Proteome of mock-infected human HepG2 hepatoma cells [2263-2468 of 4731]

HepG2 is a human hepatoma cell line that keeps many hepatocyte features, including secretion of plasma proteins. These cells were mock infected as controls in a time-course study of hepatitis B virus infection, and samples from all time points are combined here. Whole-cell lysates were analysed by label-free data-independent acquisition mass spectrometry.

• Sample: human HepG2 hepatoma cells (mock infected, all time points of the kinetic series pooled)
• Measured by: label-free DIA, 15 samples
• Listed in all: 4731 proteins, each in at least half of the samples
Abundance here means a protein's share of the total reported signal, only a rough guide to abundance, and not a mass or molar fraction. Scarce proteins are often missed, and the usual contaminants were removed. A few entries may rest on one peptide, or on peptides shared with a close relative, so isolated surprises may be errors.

| rank | gene | protein | amount (ppm) |
| --- | --- | --- | --- |
| 2263 | VBP1 | Prefoldin subunit 3 | 57 |
| 2264 | FSCN1 | Fascin | 57 |
| 2265 | MLYCD | Malonyl-CoA decarboxylase, mitochondrial | 57 |
| 2266 | MRPL21 | Large ribosomal subunit protein bL21m | 57 |
| 2267 | BAG6 | Large proline-rich protein BAG6 | 57 |
| 2268 | NDUFS4 | NADH dehydrogenase [ubiquinone] iron-sulfur protein 4, mitochondrial | 57 |
| 2269 | TAF4 | Transcription initiation factor TFIID subunit 4 | 57 |
| 2270 | ANP32E | Acidic leucine-rich nuclear phosphoprotein 32 family member E | 57 |
| 2271 | DOCK7 | Dedicator of cytokinesis protein 7 | 57 |
| 2272 | CDK5RAP1 | Mitochondrial tRNA methylthiotransferase CDK5RAP1 | 57 |
| 2273 | RRP15 | RRP15-like protein | 57 |
| 2274 | RAB4A | Ras-related protein Rab-4A | 57 |
| 2275 | AQP11 | Aquaporin-11 | 57 |
| 2276 | PGM3 | Phosphoacetylglucosamine mutase | 57 |
| 2277 | ECSIT | Evolutionarily conserved signaling intermediate in Toll pathway, mitochondrial | 57 |
| 2278 | LDAH | Lipid droplet-associated hydrolase | 57 |
| 2279 | GBA2 | Non-lysosomal glucosylceramidase | 57 |
| 2280 | URB1 | Nucleolar pre-ribosomal-associated protein 1 | 57 |
| 2281 | ALDH1L1 | Cytosolic 10-formyltetrahydrofolate dehydrogenase | 57 |
| 2282 | TIMM17B | Mitochondrial import inner membrane translocase subunit Tim17-B | 56 |
| 2283 | MCU | Calcium uniporter protein, mitochondrial | 56 |
| 2284 | CCDC125 | Coiled-coil domain-containing protein 125 | 56 |
| 2285 | NUP58 | Nucleoporin p58/p45 | 56 |
| 2286 | CNPY4 | Protein canopy homolog 4 | 56 |
| 2287 | TM7SF2 | Delta(14)-sterol reductase TM7SF2 | 56 |
| 2288 | PAF1 | RNA polymerase II-associated factor 1 homolog | 56 |
| 2289 | PSMB4 | Proteasome subunit beta type-4 | 56 |
| 2290 | MFSD1 | Lysosomal dipeptide transporter MFSD1 | 56 |
| 2291 | MAD1L1 | Mitotic spindle assembly checkpoint protein MAD1 | 56 |
| 2292 | DCTPP1 | dCTP pyrophosphatase 1 | 56 |
| 2293 | AQR | RNA helicase aquarius | 56 |
| 2294 | SURF1 | Surfeit locus protein 1 | 56 |
| 2295 | ZYX | Zyxin | 56 |
| 2296 | SCAMP1 | Secretory carrier-associated membrane protein 1 | 56 |
| 2297 | ASPSCR1 | Tether containing UBX domain for GLUT4 | 56 |
| 2298 | MTG1 | Mitochondrial ribosome-associated GTPase 1 | 56 |
| 2299 | LEMD3 | Inner nuclear membrane protein Man1 | 56 |
| 2300 | EZR | Ezrin | 56 |
| 2301 | CRK | Adapter molecule crk | 56 |
| 2302 | TPP2 | Tripeptidyl-peptidase 2 | 56 |
| 2303 | REEP2 | Receptor expression-enhancing protein 2 | 56 |
| 2304 | PKP3 | Plakophilin-3 | 56 |
| 2305 | STX6 | Syntaxin-6 | 56 |
| 2306 | RABGGTA | Geranylgeranyl transferase type-2 subunit alpha | 56 |
| 2307 | MYLK | Myosin light chain kinase, smooth muscle | 56 |
| 2308 | ENY2 | Transcription and mRNA export factor ENY2 | 55 |
| 2309 | ACACA | Acetyl-CoA carboxylase 1 | 55 |
| 2310 | PPP1CB | Serine/threonine-protein phosphatase PP1-beta catalytic subunit | 55 |
| 2311 | YIF1B | Protein YIF1B | 55 |
| 2312 | MVD | Diphosphomevalonate decarboxylase | 55 |
| 2313 | EVPL | Envoplakin | 55 |
| 2314 | THOC5 | THO complex subunit 5 | 55 |
| 2315 | SMU1 | WD40 repeat-containing protein SMU1 | 55 |
| 2316 | CLINT1 | Clathrin interactor 1 | 55 |
| 2317 | PCDH17 | Protocadherin-17 | 55 |
| 2318 | VARS2 | Valine--tRNA ligase, mitochondrial | 55 |
| 2319 | ACBD5 | Acyl-CoA-binding domain-containing protein 5 | 55 |
| 2320 | EIF3I | Eukaryotic translation initiation factor 3 subunit I | 55 |
| 2321 | RUNDC3A | RUN domain-containing protein 3A | 55 |
| 2322 | SGTA | Small glutamine-rich tetratricopeptide repeat-containing protein alpha | 55 |
| 2323 | TAF6 | Transcription initiation factor TFIID subunit 6 | 55 |
| 2324 | FAM162A | Protein FAM162A | 55 |
| 2325 | HSP90AB4P | Putative heat shock protein HSP 90-beta 4 | 55 |
| 2326 | GSPT1 | Eukaryotic peptide chain release factor GTP-binding subunit ERF3A | 55 |
| 2327 | DPF2 | Zinc finger protein ubi-d4 | 55 |
| 2328 | CD151 | CD151 antigen | 55 |
| 2329 | ARFGEF2 | Brefeldin A-inhibited guanine nucleotide-exchange protein 2 | 55 |
| 2330 | MYADM | Myeloid-associated differentiation marker | 55 |
| 2331 | DNAJC5 | DnaJ homolog subfamily C member 5 | 54 |
| 2332 | KIF13B | Kinesin-like protein KIF13B | 54 |
| 2333 | PPP1R10 | Serine/threonine-protein phosphatase 1 regulatory subunit 10 | 54 |
| 2334 | SPOCK2 | Testican-2 | 54 |
| 2335 | TOMM5 | Mitochondrial import receptor subunit TOM5 homolog | 54 |
| 2336 | ELOVL1 | Very long chain fatty acid elongase 1 | 54 |
| 2337 | MTAP | S-methyl-5'-thioadenosine phosphorylase | 54 |
| 2338 | LRCH4 | Leucine-rich repeat and calponin homology domain-containing protein 4 | 54 |
| 2339 | RPS19BP1 | Active regulator of SIRT1 | 54 |
| 2340 | ALMS1 | Centrosome-associated protein ALMS1 | 54 |
| 2341 | LDLR | Low-density lipoprotein receptor | 54 |
| 2342 | ETFRF1 | Electron transfer flavoprotein regulatory factor 1 | 54 |
| 2343 | WDR3 | WD repeat-containing protein 3 | 54 |
| 2344 | MRPS33 | Small ribosomal subunit protein mS33 | 54 |
| 2345 | TUBB3 | Tubulin beta-3 chain | 54 |
| 2346 | C19orf25 | UPF0449 protein C19orf25 | 54 |
| 2347 | CALCOCO2 | Calcium-binding and coiled-coil domain-containing protein 2 | 54 |
| 2348 | CELF1 | CUGBP Elav-like family member 1 | 54 |
| 2349 | SELENBP1 | Methanethiol oxidase | 54 |
| 2350 | HBB | Hemoglobin subunit beta | 54 |
| 2351 | AKR1C3 | Aldo-keto reductase family 1 member C3 | 54 |
| 2352 | TRNT1 | CCA tRNA nucleotidyltransferase 1, mitochondrial | 54 |
| 2353 | RNF170 | E3 ubiquitin-protein ligase RNF170 | 54 |
| 2354 | DNAJB1 | DnaJ homolog subfamily B member 1 | 54 |
| 2355 | EXOSC2 | Exosome complex component RRP4 | 54 |
| 2356 | MRE11 | Double-strand break repair protein MRE11 | 54 |
| 2357 | RALGAPB | Ral GTPase-activating protein subunit beta | 54 |
| 2358 | ATXN2L | Ataxin-2-like protein | 54 |
| 2359 | ENPP1 | Ectonucleotide pyrophosphatase/phosphodiesterase family member 1 | 54 |
| 2360 | OGFR | Opioid growth factor receptor | 54 |
| 2361 | RSAD1 | Radical S-adenosyl methionine domain-containing protein 1, mitochondrial | 54 |
| 2362 | LYRM4 | LYR motif-containing protein 4 | 53 |
| 2363 | AOC3 | Amine oxidase [copper-containing] 3 | 53 |
| 2364 | MYO6 | Unconventional myosin-VI | 53 |
| 2365 | TAF10 | Transcription initiation factor TFIID subunit 10 | 53 |
| 2366 | EIF3G | Eukaryotic translation initiation factor 3 subunit G | 53 |
| 2367 | COX7A2L | Cytochrome c oxidase subunit 7A2-like, mitochondrial | 53 |
| 2368 | GPX7 | Glutathione peroxidase 7 | 53 |
| 2369 | EIF2B4 | Translation initiation factor eIF2B subunit delta | 53 |
| 2370 | MRPL20 | Large ribosomal subunit protein bL20m | 53 |
| 2371 | CXADR | Coxsackievirus and adenovirus receptor | 53 |
| 2372 | CPNE3 | Copine-3 | 53 |
| 2373 | CAPN7 | Calpain-7 | 53 |
| 2374 | WDR33 | pre-mRNA 3' end processing protein WDR33 | 53 |
| 2375 | DHX37 | Probable ATP-dependent RNA helicase DHX37 | 53 |
| 2376 | ARL2 | ADP-ribosylation factor-like protein 2 | 53 |
| 2377 | KRT7 | Keratin, type II cytoskeletal 7 | 53 |
| 2378 | PSMD8 | 26S proteasome non-ATPase regulatory subunit 8 | 53 |
| 2379 | CAPN1 | Calpain-1 catalytic subunit | 53 |
| 2380 | RAB11A | Ras-related protein Rab-11A | 53 |
| 2381 | GFPT1 | Glutamine--fructose-6-phosphate aminotransferase [isomerizing] 1 | 53 |
| 2382 | CCDC134 | Coiled-coil domain-containing protein 134 | 53 |
| 2383 | ANXA11 | Annexin A11 | 53 |
| 2384 | RBM4 | RNA-binding protein 4 | 53 |
| 2385 | GATC | Glutamyl-tRNA(Gln) amidotransferase subunit C, mitochondrial | 53 |
| 2386 | OLA1 | Obg-like ATPase 1 | 53 |
| 2387 | ARMC1 | Armadillo repeat-containing protein 1 | 53 |
| 2388 | AUP1 | Lipid droplet-regulating VLDL assembly factor AUP1 | 53 |
| 2389 | AVL9 | Late secretory pathway protein AVL9 homolog | 53 |
| 2390 | THOC6 | THO complex subunit 6 | 53 |
| 2391 | EIF4G2 | Eukaryotic translation initiation factor 4 gamma 2 | 52 |
| 2392 | RAD50 | DNA repair protein RAD50 | 52 |
| 2393 | PDK2 | [Pyruvate dehydrogenase (acetyl-transferring)] kinase isozyme 2, mitochondrial | 52 |
| 2394 | UTP15 | U3 small nucleolar RNA-associated protein 15 homolog | 52 |
| 2395 | PIGG | GPI ethanolamine phosphate transferase 2, catalytic subunit | 52 |
| 2396 | ATP6V0A2 | V-type proton ATPase 116 kDa subunit a 2 | 52 |
| 2397 | GSK3B | Glycogen synthase kinase-3 beta | 52 |
| 2398 | TMEM11 | Transmembrane protein 11, mitochondrial | 52 |
| 2399 | FAM98A | Protein FAM98A | 52 |
| 2400 | SLC13A5 | Na(+)/citrate cotransporter | 52 |
| 2401 | INTS13 | Integrator complex subunit 13 | 52 |
| 2402 | TOMM34 | Mitochondrial import receptor subunit TOM34 | 52 |
| 2403 | GLRX3 | Glutaredoxin-3 | 52 |
| 2404 | WDR74 | WD repeat-containing protein 74 | 52 |
| 2405 | PAK1IP1 | p21-activated protein kinase-interacting protein 1 | 52 |
| 2406 | APPL1 | DCC-interacting protein 13-alpha | 52 |
| 2407 | EPB41 | Protein 4.1 | 52 |
| 2408 | TBCD | Tubulin-specific chaperone D | 52 |
| 2409 | RAC1 | Ras-related C3 botulinum toxin substrate 1 | 52 |
| 2410 | PSME3 | Proteasome activator complex subunit 3 | 52 |
| 2411 | CLMN | Calmin | 52 |
| 2412 | AP3B1 | AP-3 complex subunit beta-1 | 52 |
| 2413 | PGM1 | Phosphoglucomutase-1 | 52 |
| 2414 | PREPL | Prolyl endopeptidase-like | 51 |
| 2415 | NCBP1 | Nuclear cap-binding protein subunit 1 | 51 |
| 2416 | SRM | Spermidine synthase | 51 |
| 2417 | SLC25A15 | Mitochondrial ornithine transporter 1 | 51 |
| 2418 | ITFG1 | T-cell immunomodulatory protein | 51 |
| 2419 | TRMU | Mitochondrial tRNA-specific 2-thiouridylase 1 | 51 |
| 2420 | TRIP11 | Thyroid receptor-interacting protein 11 | 51 |
| 2421 | EIF2B1 | Translation initiation factor eIF2B subunit alpha | 51 |
| 2422 | SLC38A10 | Solute carrier family 38 member 10 | 51 |
| 2423 | ITPA | Inosine triphosphate pyrophosphatase | 51 |
| 2424 | DCAF13 | DDB1- and CUL4-associated factor 13 | 51 |
| 2425 | TGOLN2 | Trans-Golgi network integral membrane protein 2 | 51 |
| 2426 | DERA | Deoxyribose-phosphate aldolase | 51 |
| 2427 | RBM19 | Probable RNA-binding protein 19 | 51 |
| 2428 | NRAS | GTPase NRas | 51 |
| 2429 | SNTB2 | Beta-2-syntrophin | 51 |
| 2430 | COQ5 | 2-methoxy-6-polyprenyl-1,4-benzoquinol methylase, mitochondrial | 51 |
| 2431 | NIT1 | Deaminated glutathione amidase | 51 |
| 2432 | NIPSNAP3A | Protein NipSnap homolog 3A | 51 |
| 2433 | TP53BP1 | TP53-binding protein 1 | 51 |
| 2434 | SLC25A17 | Peroxisomal membrane protein PMP34 | 51 |
| 2435 | GART | Trifunctional purine biosynthetic protein adenosine-3 | 51 |
| 2436 | NOL9 | Polynucleotide 5'-hydroxyl-kinase NOL9 | 51 |
| 2437 | TAF5 | Transcription initiation factor TFIID subunit 5 | 51 |
| 2438 | KRI1 | Protein KRI1 homolog | 51 |
| 2439 | PML | Protein PML | 51 |
| 2440 | PTPMT1 | Phosphatidylglycerophosphatase and protein-tyrosine phosphatase 1 | 50 |
| 2441 | ERLEC1 | Endoplasmic reticulum lectin 1 | 50 |
| 2442 | RPS27A | Ubiquitin-ribosomal protein eS31 fusion protein | 50 |
| 2443 | RAB2B | Ras-related protein Rab-2B | 50 |
| 2444 | IFITM3 | Interferon-induced transmembrane protein 3 | 50 |
| 2445 | GOSR2 | Golgi SNAP receptor complex member 2 | 50 |
| 2446 | JTB | Protein JTB | 50 |
| 2447 | RFC3 | Replication factor C subunit 3 | 50 |
| 2448 | SUPT6H | Transcription elongation factor SPT6 | 50 |
| 2449 | FTH1 | Ferritin heavy chain | 50 |
| 2450 | ABLIM1 | Actin-binding LIM protein 1 | 50 |
| 2451 | UQCC1 | Ubiquinol-cytochrome c reductase complex assembly factor 1 | 50 |
| 2452 | NAGK | N-acetyl-D-glucosamine kinase | 50 |
| 2453 | RNPEP | Aminopeptidase B | 50 |
| 2454 | NAAA | N-acylethanolamine-hydrolyzing acid amidase | 50 |
| 2455 | DDX28 | Probable ATP-dependent RNA helicase DDX28 | 50 |
| 2456 | CLIC6 | Chloride intracellular channel protein 6 | 50 |
| 2457 | DMAC2L | ATP synthase subunit s, mitochondrial | 50 |
| 2458 | DDO | D-aspartate oxidase | 50 |
| 2459 | PFDN5 | Prefoldin subunit 5 | 50 |
| 2460 | MTARC2 | Mitochondrial amidoxime reducing component 2 | 50 |
| 2461 | STX17 | Syntaxin-17 | 50 |
| 2462 | TMED4 | Transmembrane emp24 domain-containing protein 4 | 50 |
| 2463 | HDAC6 | Protein deacetylase HDAC6 | 50 |
| 2464 | TCERG1 | Transcription elongation regulator 1 | 50 |
| 2465 | PPIE | Peptidyl-prolyl cis-trans isomerase E | 50 |
| 2466 | CHPF | Chondroitin sulfate synthase 2 | 50 |
| 2467 | SART3 | Spliceosome associated factor 3, U4/U6 recycling protein | 50 |
| 2468 | EHD1 | EH domain-containing protein 1 | 50 |